## FITM1 (Fat storage-inducing transmembrane protein 1) in Homo sapiens

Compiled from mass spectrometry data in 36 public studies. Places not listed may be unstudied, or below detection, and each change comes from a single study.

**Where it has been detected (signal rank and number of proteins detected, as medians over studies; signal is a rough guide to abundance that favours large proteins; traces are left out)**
  type 2 skeletal muscle fibers — rank 310 of 1900 (1 study)
  type 1 skeletal muscle fibers — rank 380 of 1900 (1 study)
  interventricular septum — rank 1500 of 5400 (1 study)
  skeletal muscle — rank 980 of 2300 (12 studies, middle half 570 to 1200)
  muscle-tendon tissue — rank 1200 of 3000 (1 study)
  soleus muscle — rank 1600 of 4700 (2 studies, 680 to 2500)
  skeletal muscle fibers — rank 1100 of 2200 (5 studies, 660 to 1100)
  myocardium — rank 2000 of 6000 (1 study)
  heart — rank 1700 of 4300 (2 studies, 1600 to 1900)
  right atrial appendage — rank 2000 of 3900 (1 study)
  RH36 cells — rank 2200 of 4300 (1 study)
  hepatocytes — rank 2700 of 5100 (1 study)
  left ventricle — rank 3600 of 6700 (2 studies, 3100 to 4000)
  iPSC-derived cardiomyocytes — rank 3500 of 6000 (1 study)
  RD cells — rank 4900 of 7700 (2 studies, 3300 to 6600)
  Merkel cell carcinoma xenograft tumor (Homo sapiens with Mus musculus) — rank 6500 of 11000 (1 study)

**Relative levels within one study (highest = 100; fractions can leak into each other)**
  fractions of blood plasma: depleted of abundant proteins 100, whole 91

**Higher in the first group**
  adrenocortical tumour vs normal adrenal tissue, in adrenal gland tissue from children: 1.8× (n=32)
  differentiation day 1 (24 h) vs proliferating myoblasts (day -1), in immortalized human KM155C25 skeletal muscle satellite cells: 1.4× (n=3)
  differentiation day 2 (48 h) vs proliferating myoblasts (day -1), in immortalized human KM155C25 skeletal muscle satellite cells: 1.6× (n=3)
  differentiation day 3 (72 h) vs proliferating myoblasts (day -1), in immortalized human KM155C25 skeletal muscle satellite cells: 2.4× (n=3)
  differentiation day 4 (96 h) vs proliferating myoblasts (day -1), in immortalized human KM155C25 skeletal muscle satellite cells: 2.7× (n=3)
  doxycycline-induced expanded PABPN1 (Ala16) vs vehicle, in cytosolic fraction of human MB135 myoblasts with inducible PABPN1 Ala16: 1.6× (n=3)
  IGF1 supplementation vs none, day 3 of differentiation, in primary human myotubes differentiated in culture from skeletal muscle myoblasts in serum-free medium: 4.2× (n=4)
  IGF1 supplementation vs none, day 5 of differentiation, in primary human myotubes differentiated in culture from skeletal muscle myoblasts in serum-free medium: 2.3× (n=4)
  IGF1 supplementation vs none, day 8 of differentiation, in primary human myotubes differentiated in culture from skeletal muscle myoblasts in serum-free medium: 2.7× (n=4)
  IGF1 supplementation vs none, day 9 of differentiation, in primary human myotubes differentiated in culture from skeletal muscle myoblasts in serum-free medium: 4.7× (n=4); this study has 2 more such comparisons

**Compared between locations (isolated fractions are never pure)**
  fast-twitch vs slow-twitch fibers, before training, in Homo sapiens skeletal muscle fibers: 1.5× higher (n=5)